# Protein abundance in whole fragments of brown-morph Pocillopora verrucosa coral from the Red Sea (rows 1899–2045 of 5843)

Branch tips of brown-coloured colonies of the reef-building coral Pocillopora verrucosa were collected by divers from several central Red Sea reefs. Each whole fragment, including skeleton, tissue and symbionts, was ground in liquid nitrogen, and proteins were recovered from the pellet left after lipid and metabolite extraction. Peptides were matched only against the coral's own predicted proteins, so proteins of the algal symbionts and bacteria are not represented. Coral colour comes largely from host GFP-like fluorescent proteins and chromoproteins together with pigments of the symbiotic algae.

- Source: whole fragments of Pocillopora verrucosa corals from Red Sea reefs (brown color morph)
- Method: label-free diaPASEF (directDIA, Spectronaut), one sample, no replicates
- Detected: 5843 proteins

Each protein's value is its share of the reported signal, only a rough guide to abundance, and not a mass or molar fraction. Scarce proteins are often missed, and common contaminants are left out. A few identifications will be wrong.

- Pver_g25593.t1 – Centrin-2: 95 ppm
- Pver_g13909.t1 – Transcription factor BTF3 homolog 4 (Basic transcription factor 3-like 4): 95 ppm
- Pver_g2641.t1 – Uncharacterized protein: 95 ppm
- Pver_g6146.t1 – Collagen alpha-2(I) chain (Alpha-2 type I collagen): 95 ppm
- Pver_g17006.t1 – Dynamin-1 (EC 3.6.5.5) (B-dynamin) (D100) (Dynamin, brain): 95 ppm
- Pver_g16635.t1 – Glutamyl aminopeptidase (EAP) (EC 3.4.11.7) (Aminopeptidase A) (AP-A) (CD antigen CD249): 95 ppm
- Pver_g18165.t1: 95 ppm
- Pver_g6188.t2 – Collagen alpha-2(I) chain (Alpha-2 type I collagen): 95 ppm
- Pver_g14497.t1 – Prenylcysteine oxidase (EC 1.8.3.5): 95 ppm
- Pver_g13902.t2 – Serine/threonine-protein phosphatase 2B catalytic subunit 2 (EC 3.1.3.16) (Calmodulin-dependent calcineurin A2 subunit): 95 ppm
- Pver_g1759.t1 – Zinc metalloproteinase nas-14 (EC 3.4.24.-) (Nematode astacin 14): 94 ppm
- Pver_g13774.t1 – Fumarylacetoacetase (FAA) (EC 3.7.1.2) (Beta-diketonase) (Fumarylacetoacetate hydrolase): 94 ppm
- Pver_g10168.t1 – Dihydropteridine reductase (EC 1.5.1.34) (HDHPR) (Quinoid dihydropteridine reductase): 94 ppm
- Pver_g13666.t1 – Synaptotagmin-5 (NTMC2T2.1) (Synaptotagmin E): 94 ppm
- Pver_g3361.t1 – Retinal dehydrogenase 1 (RALDH 1) (RalDH1) (EC 1.2.1.-) (EC 1.2.1.36) (Aldehyde dehydrogenase, cytosolic): 94 ppm
- Pver_g22793.t1 – ZP domain-containing protein: 94 ppm
- Pver_g3374.t1 – Muscle-specific protein 20: 94 ppm
- Pver_g10983.t1: 94 ppm
- Pver_g25970.t1 – Eukaryotic translation initiation factor 4E-binding protein 2 (4E-BP2) (eIF4E-binding protein 2): 94 ppm
- Pver_g18285.t1 – Peptidylprolyl isomerase domain and WD repeat-containing protein 1 (EC 5.2.1.8): 94 ppm
- Pver_g8815.t1 – Protein max (Myc-associated factor X) (Myc-binding novel HLH/LZ protein) (Protein myn): 94 ppm
- Pver_g13871.t1 – Dynein beta chain, ciliary: 94 ppm
- Pver_g12632.t2 – Probable medium-chain specific acyl-CoA dehydrogenase, mitochondrial (MCAD) (EC 1.3.8.7): 94 ppm
- Pver_g15255.t1: 94 ppm
- Pver_g4728.t1: 94 ppm
- Pver_g25603.t2 – Protein furry: 94 ppm
- Pver_g4855.t1 – Uncharacterized protein YfbL: 93 ppm
- Pver_g17888.t1 – Mucin-like protein: 93 ppm
- Pver_g5571.t1 – RNA-binding protein 33: 93 ppm
- Pver_g991.t2 – COUP transcription factor 2 (COUP-TF2) (COUP transcription factor II) (COUP-TF II) (Nuclear receptor subfamily 2 group F member 2): 93 ppm
- Pver_g2261.t1 – Protein FAM162A (E2-induced gene 5 protein homolog) (Growth and transformation-dependent protein) (HGTD-P): 93 ppm
- Pver_g993.t1 – Nuclear pore complex protein Nup98-Nup96: 93 ppm
- Pver_g7273.t1 – Dystroglycan (Dystrophin-associated glycoprotein 1): 93 ppm
- Pver_g4819.t1 – uncharacterized protein LOC106154375: 93 ppm
- Pver_g8302.t1 – WD repeat-containing protein 91: 93 ppm
- Pver_g2954.t1 – Coiled-coil domain-containing protein 62 (Protein TSP-NY) (Protein aaa): 93 ppm
- Pver_g6515.t1 – Catalase (EC 1.11.1.6): 93 ppm
- Pver_g20227.t1: 93 ppm
- Pver_g1858.t1 – Interactor protein for cytohesin exchange factors 1: 93 ppm
- Pver_g23198.t2 – OTU domain-containing protein 4 (EC 3.4.19.12): 93 ppm
- Pver_g14322.t1 – Oncoprotein-induced transcript 3 protein (Liver-specific zona pellucida domain-containing protein): 93 ppm
- Pver_g9018.t1 – Uncharacterized protein: 93 ppm
- Pver_g25804.t1 – Cupin_2 domain-containing protein: 93 ppm
- Pver_g5857.t1 – Proto-oncogene tyrosine-protein kinase Yrk (EC 2.7.10.2) (Yes-related kinase) (p60-Yrk): 92 ppm
- Pver_g8337.t3 – Negative elongation factor A: 92 ppm
- Pver_g16771.t1 – Uncharacterized protein: 92 ppm
- Pver_g341.t1 – Protein PRY1 (Pathogenesis-related protein 1): 92 ppm
- Pver_g13096.t1 – N-acylethanolamine-hydrolyzing acid amidase (EC 3.5.1.60): 92 ppm
- Pver_g15963.t2 – Probable serine/threonine-protein kinase qkgA (EC 2.7.11.1) (Quick growth protein qkgA) (Ras of complex proteins and C-terminal of roc 2): 92 ppm
- Pver_g11146.t1 – YrdC domain-containing protein, mitochondrial (Ischemia/reperfusion-inducible protein) (mIRIP): 92 ppm
- Pver_g17949.t1 – ATP synthase subunit gamma, mitochondrial (ATP synthase F1 subunit gamma) (F-ATPase gamma subunit): 92 ppm
- Pver_g6966.t1 – Serine/threonine-protein phosphatase Pgam5, mitochondrial (EC 3.1.3.16) (Phosphoglycerate mutase family member 5 homolog): 92 ppm
- Pver_g6849.t1 – Acyl-coenzyme A thioesterase 13 (Acyl-CoA thioesterase 13) (EC 3.1.2.-) (Thioesterase superfamily member 2): 92 ppm
- Pver_g16592.t1: 92 ppm
- Pver_g7460.t1 – Uncharacterized protein: 92 ppm
- Pver_g10196.t1 – Methanethiol oxidase (MTO) (EC 1.8.3.4) (56 kDa selenium-binding protein) (SBP56) (SP56) (Selenium-binding protein 1): 92 ppm
- Pver_g14878.t1.1.5de5cad4 – Tudor domain-containing protein 7B: 92 ppm
- Pver_g23126.t1 – Uncharacterized protein: 92 ppm
- Pver_g9645.t3 – Obg-like ATPase 1: 92 ppm
- Pver_g14756.t1 – Gamma-glutamylcyclotransferase (EC 4.3.2.9): 92 ppm
- Pver_g14010.t1 – EF-hand domain-containing protein 1 (Myoclonin-1): 92 ppm
- Pver_g13220.t1 – Protein ENHANCED DISEASE RESISTANCE 2-like: 91 ppm
- Pver_g6126.t1 – Probable 39S ribosomal protein L24, mitochondrial (L24mt) (MRP-L24): 91 ppm
- Pver_g12020.t1 – Uncharacterized protein: 91 ppm
- Pver_g16016.t1 – 6-phosphogluconolactonase (6PGL) (EC 3.1.1.31): 91 ppm
- Pver_g12364.t1 – Ragulator complex protein LAMTOR3-A (Late endosomal/lysosomal adaptor and MAPK and MTOR activator 3-A) (Mitogen-activated protein kinase scaffold protein 1): 91 ppm
- Pver_g15578.t1 – Zinc finger SWIM domain-containing protein 8: 91 ppm
- Pver_novel_model_237_5de57afd – Uncharacterized protein: 91 ppm
- Pver_g2578.t1 – Uncharacterized protein: 91 ppm
- Pver_g7969.t1 – Shootin-1 (Shootin1): 91 ppm
- Pver_g9166.t2 – Maleylacetoacetate isomerase (MAAI) (EC 5.2.1.2) (GSTZ1-1) (Glutathione S-transferase zeta 1) (EC 2.5.1.18): 91 ppm
- Pver_g3148.t1 – Phosphopantothenate--cysteine ligase (EC 6.3.2.51) (Phosphopantothenoylcysteine synthetase) (PPC synthetase): 91 ppm
- Pver_g16028.t1 – Hemicentin-1 (Fibulin-6) (FIBL-6): 91 ppm
- Pver_g15352.t1 – Calretinin (CR): 91 ppm
- Pver_g10215.t1 – Transcription elongation factor SPT5 (DRB sensitivity-inducing factor large subunit) (DSIF large subunit): 91 ppm
- Pver_g17977.t1 – ALK tyrosine kinase receptor (EC 2.7.10.1) (Anaplastic lymphoma kinase) (CD antigen CD246): 91 ppm
- Pver_g5570.t2: 91 ppm
- Pver_g5063.t1 – Omega-amidase NIT2 (EC 3.5.1.3) (Nitrilase homolog 2): 91 ppm
- Pver_g2661.t1 – CUB domain-containing protein 2: 90 ppm
- Pver_g4543.t1 – Uncharacterized protein: 90 ppm
- Pver_novel_model_337_5de57afd: 90 ppm
- Pver_g18339.t2 – Ell-associated factor Eaf: 90 ppm
- Pver_g11506.t1 – Melanoma inhibitory activity protein 2 (CTAGE family member 5 ER export factor) (Meningioma-expressed antigen 6/11): 90 ppm
- Pver_g8412.t1 – Lipopolysaccharide-induced tumor necrosis factor-alpha factor homolog (LPS-induced TNF-alpha factor homolog) (Estrogen-enhanced transcript protein 1) (Eet-1): 90 ppm
- Pver_g26488.t1 – Myosin-2 essential light chain (Myosin II essential light chain) (Non-muscle myosin essential light chain): 90 ppm
- Pver_g3170.t1 – Uncharacterized protein: 90 ppm
- Pver_g7970.t1 – Nanos homolog 1 (NOS-1) (EC_Rep1a): 90 ppm
- Pver_g1195.t1: 90 ppm
- Pver_g4238.t1 – Transmembrane protease serine 2 (EC 3.4.21.-) (Epitheliasin) (Plasmic transmembrane protein X): 90 ppm
- Pver_g14777.t1 – Potassium voltage-gated channel subfamily D member 3 (Voltage-gated potassium channel subunit Kv4.3): 90 ppm
- Pver_g4659.t1: 90 ppm
- Pver_g7156.t2 – N-sulphoglucosamine sulphohydrolase (EC 3.10.1.1) (Sulfoglucosamine sulfamidase) (Sulphamidase): 90 ppm
- Pver_g12179.t2 – Fibroblast growth factor receptor 3 (FGFR-3) (EC 2.7.10.1): 90 ppm
- Pver_g26613.t1 – Oncoprotein-induced transcript 3 protein (Liver-specific zona pellucida domain-containing protein): 90 ppm
- Pver_g7350.t1: 90 ppm
- Pver_g11073.t2 – Serine/threonine-protein kinase Nek11 (EC 2.7.11.1) (Never in mitosis A-related kinase 11) (NimA-related protein kinase 11): 90 ppm
- Pver_g23109.t1 – Uncharacterized protein: 90 ppm
- Pver_g8555.t1 – Cyclic GMP-AMP synthase (NvcGAS) (cGAMP synthase) (cGAS) (nv-cGAS) (EC 2.7.7.86) (3'3'-cGAMP synthase): 90 ppm
- Pver_g7854.t1 – Disintegrin and metalloproteinase domain-containing protein 12 (ADAM 12) (EC 3.4.24.-) (Meltrin-alpha): 90 ppm
- Pver_g4139.t1 – Protein NEDD1 (Neural precursor cell expressed developmentally down-regulated protein 1) (NEDD-1): 90 ppm
- Pver_g6121.t1 – Cotranscriptional regulator FAM172A homolog (Protein FAM172A): 90 ppm
- Pver_g9875.t1 – Heme oxygenase 1: 90 ppm
- Pver_g3799.t1 – G-protein-signaling modulator 2 (Mosaic protein LGN): 89 ppm
- Pver_g1598.t2 – RNA-binding Raly-like protein: 89 ppm
- Pver_g3693.t2 – C protein alpha-antigen: 89 ppm
- Pver_g9646.t1 – DIS3-like exonuclease 2 (EC 3.1.13.-): 89 ppm
- Pver_g11300.t1 – T-complex protein 1 subunit gamma (TCP-1-gamma) (CCT-gamma): 89 ppm
- Pver_g20036.t1 – Hemicentin-2: 89 ppm
- Pver_g15650.t1 – Collagen alpha-2(I) chain (Alpha-2 type I collagen): 89 ppm
- Pver_g8301.t1 – Uncharacterized protein: 89 ppm
- Pver_g23917.t1 – G domain-containing protein: 89 ppm
- Pver_g1516.t1 – Homeobox protein OTX1 B (zOtx1) (Orthodenticle homolog 1 B): 89 ppm
- Pver_g3912.t1 – Hemicentin-1 (Fibulin-6) (FIBL-6): 89 ppm
- Pver_g15185.t1 – Transcription factor YY2 (Yin and yang 2) (YY-2) (Zinc finger protein 631): 89 ppm
- Pver_g14187.t1 – 60 kDa SS-A/Ro ribonucleoprotein (60 kDa Ro protein) (60 kDa ribonucleoprotein Ro) (Ro60) (RoRNP) (TROVE domain family member 2): 89 ppm
- Pver_g15917.t1 – Uncharacterized protein: 89 ppm
- Pver_g16430.t1 – Sushi, von Willebrand factor type A, EGF and pentraxin domain-containing protein 1: 89 ppm
- Pver_g15452.t1 – Myotubularin-related protein 2 (Phosphatidylinositol-3,5-bisphosphate 3-phosphatase) (EC 3.1.3.95) (Phosphatidylinositol-3-phosphate phosphatase) (EC 3.1.3.64): 89 ppm
- Pver_g18974.t2 – UBX domain-containing protein 1-A (SAPK substrate protein 1-A): 89 ppm
- Pver_g16832.t1 – Uncharacterized protein: 88 ppm
- Pver_g26424.t2 – Putative RNA-directed DNA polymerase from transposon BS: 88 ppm
- Pver_g18444.t1 – Coiled-coil and C2 domain-containing protein 1-like: 88 ppm
- Pver_g1585.t1 – Raftlin (Raft-linking protein): 88 ppm
- Pver_g26383.t3 – STE20-related kinase adapter protein alpha (STRAD alpha) (STE20-related adapter protein): 88 ppm
- Pver_g18545.t1 – Pre-mRNA-splicing factor RBM22 (RNA-binding motif protein 22): 88 ppm
- Pver_g7328.t1 – Serine/threonine-protein kinase Nek5 (EC 2.7.11.1) (Never in mitosis A-related kinase 5) (NimA-related protein kinase 5): 88 ppm
- Pver_g15859.t1 – Selenoprotein H (SelH): 88 ppm
- Pver_g14162.t1 – Neurofilament heavy polypeptide: 88 ppm
- Pver_g10564.t1 – Protein couch potato: 88 ppm
- Pver_g8344.t2 – Splicing factor 3B subunit 2 (Pre-mRNA-splicing factor SF3b 145 kDa subunit) (SF3b145) (Spliceosome-associated protein 145) (SAP 145): 88 ppm
- Pver_g15557.t1 – Laccase-5 (EC 1.10.3.2) (Benzenediol:oxygen oxidoreductase 5) (Diphenol oxidase 5) (Laccase IV) (Urishiol oxidase 5): 88 ppm
- Pver_g15658.t1 – Proteasome subunit alpha type-5 (EC 3.4.25.1) (Macropain zeta chain) (Multicatalytic endopeptidase complex zeta chain) (Proteasome zeta chain): 88 ppm
- Pver_g75.t1 – Ras-related protein Rab-10: 88 ppm
- Pver_g4161.t1 – Uncharacterized protein: 88 ppm
- Pver_g26458.t1 – Uncharacterized protein: 88 ppm
- Pver_g16159.t1 – Serine/threonine-protein kinase 24 (EC 2.7.11.1) (Mammalian STE20-like protein kinase 3) (MST-3) (STE20-like kinase MST3): 88 ppm
- Pver_g4487.t1 – Gamma-aminobutyric acid receptor-associated protein (GABA(A) receptor-associated protein) (MM46): 87 ppm
- Pver_g3977.t1 – Kinesin-like protein unc-104: 87 ppm
- Pver_g4982.t1: 87 ppm
- Pver_g11094.t1 – Tryptophan--tRNA ligase, cytoplasmic (EC 6.1.1.2) (Tryptophanyl-tRNA synthetase) (TrpRS): 87 ppm
- Pver_g5860.t1 – Uncharacterized protein: 87 ppm
- Pver_g23063.t1 – Sigma non-opioid intracellular receptor 1 (Sigma 1-type opioid receptor) (Sigma1-receptor) (Sigma1R): 87 ppm
- Pver_g16752.t1 – Uncharacterized protein: 87 ppm
- Pver_g1042.t2 – Putative ferric-chelate reductase 1 (EC 1.-.-.-): 87 ppm
- Pver_g1028.t2 – Thyroglobulin (Tg): 87 ppm
- Pver_g8670.t1 – Syntaxin-binding protein 1 (Protein unc-18 homolog 1) (Unc18-1) (Protein unc-18 homolog A) (Unc-18A): 87 ppm
- Pver_g9775.t1 – MORN repeat-containing protein 1: 87 ppm